**Protein abundance in Thalassiosira pseudonana cultures grown at low CO2 and high pH [1-210 of 7981]**

The marine diatom Thalassiosira pseudonana (strain CCMP1335) was grown in pH-stat cultures held at low pCO2 and high pH, conditions under which diatoms rely on a carbon concentrating mechanism (CCM) to supply CO2 to Rubisco. Whole-cell protein extracts were analysed by label-free data-independent acquisition mass spectrometry.

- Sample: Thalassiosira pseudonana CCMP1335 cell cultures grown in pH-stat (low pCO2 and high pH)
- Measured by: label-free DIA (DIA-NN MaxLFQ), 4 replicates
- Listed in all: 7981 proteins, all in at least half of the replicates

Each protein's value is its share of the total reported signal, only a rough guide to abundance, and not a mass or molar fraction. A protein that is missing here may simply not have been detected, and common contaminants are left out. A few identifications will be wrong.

| gene name | name | amount (%) |
| --- | --- | --- |
| rbcL | Ribulose bisphosphate carboxylase large chain | 4.5 |
| THAPSDRAFT_41829 | Translation elongation factor alpha | 2.1 |
| THAPSDRAFT_19793 | Histone H2A | 1.7 |
| H4_2 | Histone H4 | 1.6 |
| GAPD1 | Glyceraldehyde-3-phosphate dehydrogenase | 1.5 |
| THAPS_41256 | ATP synthase subunit beta | 1.5 |
| AHC3 | Adenosylhomocysteinase | 1.4 |
| rbcS | Multifunctional fusion protein | 1.3 |
| THAPSDRAFT_29950 | Histone H3 | 1.2 |
| tufA | Elongation factor Tu, chloroplastic | 1.2 |
| atpB | ATP synthase subunit beta, chloroplastic | 0.91 |
| THAPSDRAFT_24060 | Gfo/Idh/MocA-like oxidoreductase N-terminal domain-containing protein | 0.9 |
| THAPSDRAFT_24769 | Photosystem II Psb31 protein domain-containing protein | 0.84 |
| atpA | ATP synthase subunit alpha | 0.83 |
| THAPSDRAFT_27352 | Histone H2B | 0.75 |
| PsbO | Oxygen-evolving enhancer protein 1 | 0.72 |
| psbA | Photosystem II protein D1 | 0.7 |
| TKT2 | Transketolase | 0.62 |
| AMS1 | methionine adenosyltransferase | 0.6 |
| petA | Cytochrome f | 0.58 |
| psbD | Photosystem II D2 protein | 0.57 |
| hsp70 | Heat shock protein 70 | 0.54 |
| THAPSDRAFT_7881 | Uncharacterized protein | 0.53 |
| psbC | Photosystem II CP43 reaction center protein | 0.51 |
| THAPSDRAFT_269148 | Translation factor tu domain 2 | 0.48 |
| psaE | Photosystem I reaction center subunit IV | 0.46 |
| ANT1 | ADP/ATP translocase | 0.46 |
| THAPS_269961 | 60S ribosomal protein L7a | 0.43 |
| THAPSDRAFT_268009 | Ftr1_plasma membrane iron permease | 0.43 |
| RL21 | RL21, ribosomal protein 21, 60S large ribosomal subunit | 0.42 |
| RS4 | 40S ribosomal protein S4 | 0.41 |
| RS3A | Small ribosomal subunit protein eS1 | 0.4 |
| psaA | Photosystem I P700 chlorophyll a apoprotein A1 | 0.39 |
| RS27 | RS27, ribosomal protein 27 40S small ribosomal subunit | 0.39 |
| THAPSDRAFT_7883 | Uncharacterized protein | 0.39 |
| THAPSDRAFT_270396 | fructose-bisphosphate aldolase | 0.38 |
| rpl21 | Large ribosomal subunit protein bL21c | 0.35 |
| THAPSDRAFT_22109 | Uncharacterized protein | 0.34 |
| THAPSDRAFT_25812 | 60S acidic ribosomal protein P0 | 0.34 |
| RS6 | 40S ribosomal protein S6 | 0.34 |
| hsp70_4 | Heat shock protein/chaperone | 0.33 |
| RL10 | RL10, ribosomal protein 10 60S large ribosomal subunit | 0.33 |
| PSAF | Photosystem I reaction center subunit III | 0.33 |
| RL4e | RL4e, ribosomal protein 4e 60S large ribosomal subunit | 0.32 |
| RL14 | RL14, ribosomal protein 14 60S large ribosomal subunit | 0.31 |
| THAPSDRAFT_26063 | Guanine nucleotide binding protein beta subunit-like protein | 0.31 |
| RL7 | RL7, ribosomal protein 7 | 0.3 |
| RL18 | RL18, ribosomal protein 18, 60S large ribosomal subunit | 0.3 |
| PTP1 | Phosphate transport protein | 0.3 |
| HSP90_1 | HSP90 family member | 0.29 |
| THAPSDRAFT_29842 | Rieske domain-containing protein | 0.29 |
| RS5 | RS5, ribosomal protein 5 | 0.28 |
| RL11A | 50S ribosomal protein L5, chloroplastic | 0.28 |
| THAPSDRAFT_23228 | Ketol-acid reductoisomerase, chloroplastic | 0.28 |
| GLNN | GS catalytic domain-containing protein | 0.28 |
| THAPSDRAFT_4914 | ferredoxin--NADP(+) reductase | 0.27 |
| THAPSDRAFT_24512 | Uncharacterized protein | 0.27 |
| ACT1 | Actin-like protein | 0.26 |
| RL18a | 60S ribosomal protein L18a | 0.26 |
| RS18 | RS18, ribosomal protein 18 40S small ribosomal subunit | 0.26 |
| THAPSDRAFT_34487 | P-type sodium-transporting ATPase4 | 0.26 |
| RL13A | RL13A, ribosomal protein 13A 60S large ribosomal subunit | 0.25 |
| RS8 | 40S ribosomal protein S8 | 0.25 |
| RS20 | RS20, ribosomal protein 20 40S small ribosomal subunit | 0.25 |
| THAPSDRAFT_36592 | HMG box domain-containing protein | 0.25 |
| psaL | Photosystem I reaction center subunit XI | 0.25 |
| PGK3 | Phosphoglycerate kinase | 0.24 |
| RS23 | RS23, ribosomal protein 23 40S small ribosomal subunit | 0.24 |
| RSP1 | Small ribosomal subunit protein uS2 | 0.24 |
| THAPSDRAFT_10234 | Geranylgeranyl diphosphate reductase, chloroplastic | 0.24 |
| RL5 | RL5, ribosomal protein 5, 60S large ribosomal subunit | 0.24 |
| THAPSDRAFT_37809 | 40S ribosomal protein S17 | 0.24 |
| RS25 | 40S ribosomal protein S25 | 0.23 |
| RL27A | RL17A, ribosomal protein 27A 60S large ribosomal subunit | 0.23 |
| gapC3 | Glyceraldehyde-3-phosphate dehydrogenase | 0.23 |
| psaB | Photosystem I P700 chlorophyll a apoprotein A2 | 0.23 |
| THAPSDRAFT_28239 | glyceraldehyde-3-phosphate dehydrogenase (phosphorylating) | 0.22 |
| THAPSDRAFT_25629 | Elongation factor G, mitochondrial | 0.22 |
| RS19 | Small ribosomal subunit protein eS19 | 0.22 |
| RS13 | RS13, ribosomal protein 13 40S small ribosomal subunit | 0.22 |
| RL17 | RL17, ribosomal protein 17-like 60S large ribosomal subunit | 0.22 |
| RS9 | RS9, ribosomal protein 9 | 0.22 |
| RL15 | Ribosomal protein L15 | 0.21 |
| RL24 | RL24, ribosomal protein 24 60S large ribosomal subunit | 0.21 |
| RS11 | RS11, ribosomal protein 11 40S small ribosomal subunit | 0.21 |
| THAPSDRAFT_21235 | S1 motif domain-containing protein | 0.21 |
| RL12 | RL12, ribosomal protein 11 60S large ribosomal subunit | 0.21 |
| RL6 | 60S ribosomal protein L6 | 0.2 |
| THAPSDRAFT_262083 | ABC cassette-containing protein | 0.2 |
| RL35A | RL35A, ribosomal protein 35A 60S large ribosomal subunit | 0.2 |
| RS26 | 40S ribosomal protein S26 | 0.2 |
| THAPSDRAFT_40669 | Ubiquitin-like domain-containing protein | 0.2 |
| RL3 | RL3, ribosomal protein 3, 60S large ribosomal subunit | 0.2 |
| RL22 | Large ribosomal subunit protein eL22 | 0.2 |
| RS16 | RS16, ribosomal protein 16 40S small ribosomal subunit | 0.2 |
| ief5 | Eukaryotic translation initiation factor 5A | 0.2 |
| RL36 | 60S ribosomal protein L36 | 0.2 |
| THAPSDRAFT_28049 | 40S ribosomal protein S3 | 0.2 |
| RL34 | RL34, ribosomal protein 34 60S large ribosomal subunit | 0.2 |
| RS2 | Small ribosomal subunit protein uS5 | 0.19 |
| THAPSDRAFT_25892 | ferredoxin--NADP(+) reductase | 0.19 |
| THAPSDRAFT_9716 | RNA helicase | 0.19 |
| THAPSDRAFT_40156 | ATP synthase gamma chain, chloroplastic | 0.19 |
| THAPSDRAFT_2892 | Elongation factor Ts 1, mitochondrial | 0.19 |
| RL38 | RL38, ribosomal protein 38 60S large ribosomal subunit | 0.19 |
| RL28 | RL28, ribosomal protein 28 60S large ribosomal subunit | 0.19 |
| RS7 | 40S ribosomal protein S7 | 0.18 |
| RS15A | RS15A, ribosomal protein 15 40S small ribosomal subunit | 0.18 |
| rps9 | Small ribosomal subunit protein uS9c | 0.18 |
| Lhcf9 | Fucoxanthin chlorophyll a/c protein 8 | 0.18 |
| RS10 | RS10, ribosomal protein 10 40S small ribosomal subunit | 0.18 |
| rpl3 | Large ribosomal subunit protein uL3c | 0.18 |
| ENO1 | phosphopyruvate hydratase | 0.18 |
| RL13e | 60S ribosomal protein L13 | 0.18 |
| ENO2 | phosphopyruvate hydratase | 0.17 |
| RL8 | RL8, ribosomal protein 8 | 0.17 |
| THAPSDRAFT_269459 | Gfo/Idh/MocA-like oxidoreductase N-terminal domain-containing protein | 0.17 |
| THAPS_25397 | Gfo/Idh/MocA-like oxidoreductase N-terminal domain-containing protein | 0.17 |
| RL39 | RL39, ribosomal protein 39 60S large ribosomal subunit | 0.17 |
| RL9 | RL9, ribosomal protein 9 | 0.17 |
| THAPSDRAFT_25918 | Uncharacterized protein | 0.17 |
| Rpl27 | 60S subunit ribosomal protein L27 | 0.17 |
| THAPSDRAFT_24887 | Phosphoadenosine-phosphosulphate reductase | 0.16 |
| THAPSDRAFT_20603 | Uncharacterized protein | 0.16 |
| ARF3 | ADP-ribosylation factor | 0.16 |
| rpl14 | Large ribosomal subunit protein uL14c | 0.16 |
| THAPSDRAFT_269556 | RNA helicase | 0.16 |
| GAPD4 | Glyceraldehyde-3-phosphate dehydrogenase | 0.16 |
| petB | Cytochrome b6 | 0.16 |
| THAPSDRAFT_27101 | 60S ribosomal protein L31 | 0.16 |
| RL19 | Ribosomal protein L19 | 0.16 |
| RPL1 | 60S ribosomal protein L10A | 0.16 |
| rpl16 | Large ribosomal subunit protein uL16c | 0.15 |
| rps5 | Small ribosomal subunit protein uS5c | 0.15 |
| THAPS_23528 | Rab-type small GTPase | 0.15 |
| THAPSDRAFT_22117 | Uncharacterized protein | 0.15 |
| RL23a | RL23a, ribosomal protein 23a 60S large ribosomal subunit | 0.15 |
| rpl4 | Large ribosomal subunit protein uL4c | 0.14 |
| AK2 | Adenosine kinase | 0.14 |
| PFK2 | Pyrophosphate--fructose 6-phosphate 1-phosphotransferase | 0.14 |
| atpF | ATP synthase subunit b, chloroplastic | 0.14 |
| Lhcf5 | Fucoxanthin chlorophyll a/c protein 5 | 0.14 |
| rpl2 | Large ribosomal subunit protein uL2c | 0.14 |
| RS1 | RS1, ribosomal protein 1 | 0.14 |
| THAPSDRAFT_31084 | 40S ribosomal protein S14 | 0.14 |
| rpl23 | Protein 23 of the large ribosomal subunit | 0.14 |
| THAPSDRAFT_29244 | Peptidyl-prolyl cis-trans isomerase | 0.13 |
| rpl19 | Large ribosomal subunit protein bL19c | 0.13 |
| THAPSDRAFT_20223 | RRM domain-containing protein | 0.13 |
| rps20 | Small ribosomal subunit protein bS20c | 0.13 |
| rps11 | Small ribosomal subunit protein uS11c | 0.13 |
| ftsH | ATP-dependent zinc metalloprotease FtsH | 0.13 |
| rpl18 | Large ribosomal subunit protein uL18c | 0.13 |
| THAPSDRAFT_39470 | GTP-binding nuclear protein | 0.13 |
| THAPSDRAFT_23142 | Amino acid transporter transmembrane domain-containing protein | 0.12 |
| THAPSDRAFT_41530 | Cytochrome c domain-containing protein | 0.12 |
| HSP70_3 | Heat shock protein, HSP70, hsc70 | 0.12 |
| rps7 | Small ribosomal subunit protein uS7c | 0.12 |
| THAPSDRAFT_42612 | pyridoxal 5'-phosphate synthase (glutamine hydrolyzing) | 0.12 |
| THAPSDRAFT_27618 | 50S ribosomal protein L10 | 0.12 |
| rps13 | Small ribosomal subunit protein uS13c | 0.12 |
| Lhcf2 | Fucoxanthin chlorophyll a/c protein 2 | 0.12 |
| THAPSDRAFT_6610 | Uncharacterized protein | 0.12 |
| rps3 | Small ribosomal subunit protein uS3c | 0.12 |
| PGAM2 | Phosphoglycerate mutase | 0.12 |
| rps18 | Small ribosomal subunit protein bS18c | 0.11 |
| RS24 | RS24, ribosomal protein 24 40S small ribosomal subunit | 0.11 |
| HSP60 | Mitochondrial chaperonin | 0.11 |
| rps6 | Small ribosomal subunit protein bS6c | 0.11 |
| TPI1 | Triosephosphate isomerase | 0.11 |
| petD | Cytochrome b6-f complex subunit 4 | 0.11 |
| rpl5 | Large ribosomal subunit protein uL5c | 0.11 |
| THAPSDRAFT_42599 | P-loop containing nucleoside triphosphate hydrolase protein | 0.11 |
| THAPSDRAFT_31394 | Aspartate aminotransferase | 0.11 |
| acnB | Aconitate hydratase B | 0.11 |
| TpSec4b | Rab-type small G protein | 0.1 |
| THAPSDRAFT_20797 | Methyltransferase type 11 domain-containing protein | 0.1 |
| secA | Protein translocase subunit SecA | 0.1 |
| NIR_1 | NADPH nitrite reductase | 0.1 |
| Tpt1 | Triose phosphate/phosphate translocator | 0.098 |
| rpl33 | Large ribosomal subunit protein bL33c | 0.097 |
| PFK1 | 6-phosphofructokinase | 0.097 |
| pabA | Polyadenylate-binding protein | 0.097 |
| NRT2 | Nitrate/nitrite transporter | 0.096 |
| THAPSDRAFT_11822 | Photosynthesis system II assembly factor Ycf48/Hcf136-like domain-containing protein | 0.095 |
| THAPSDRAFT_21595 | PDZ domain-containing protein | 0.094 |
| THAPSDRAFT_22483 | Uncharacterized protein | 0.094 |
| THAPSDRAFT_262414 | Cold-shock DNA-binding domain-containing protein | 0.093 |
| rps16 | Small ribosomal subunit protein bS16c | 0.093 |
| RL37A | Ribosomal protein L37 | 0.092 |
| THAPSDRAFT_34810 | Calreticulin-like protein | 0.092 |
| rps17 | Small ribosomal subunit protein uS17c | 0.092 |
| rpl11 | Large ribosomal subunit protein uL11c | 0.091 |
| ASSY | Argininosuccinate synthase | 0.091 |
| VAT1 | Vacuolar proton pump subunit B | 0.09 |
| GLNA | Glutamine synthetase | 0.09 |
| THAPSDRAFT_37126 | RRM domain-containing protein | 0.09 |
| THAPSDRAFT_270323 | AAA+ ATPase domain-containing protein | 0.09 |
| THAPSDRAFT_9992 | H15 domain-containing protein | 0.089 |
| RK17 | Large ribosomal subunit protein bL17c | 0.089 |
| TUB3 | Tubulin beta chain | 0.089 |
| rps12 | Small ribosomal subunit protein uS12c | 0.089 |
| PYK1 | Pyruvate kinase | 0.088 |
| THAPSDRAFT_bd1882 | Chitin-binding type-3 domain-containing protein | 0.087 |
| THAPSDRAFT_29217 | Ribosomal protein eL8/eL30/eS12/Gadd45 domain-containing protein | 0.087 |
| DXR1 | 1-deoxy-D-xylulose 5-phosphate reductoisomerase, apicoplastic | 0.087 |
| THAPSDRAFT_25182 | Uncharacterized protein | 0.086 |
| RT15 | 30S ribosomal protein S15 | 0.086 |
| RL32 | RL32, ribosomal protein 32 60S large ribosomal subunit | 0.085 |
| THAPSDRAFT_268840 | CBS domain-containing protein | 0.085 |

Rubisco large chain heads the list, followed by translation elongation factors, histones and glycolytic and ATP synthase enzymes, as expected for a photosynthetic cell. Photosystem I and II core proteins, cytochrome f and the oxygen-evolving enhancer protein are also among the most abundant rows.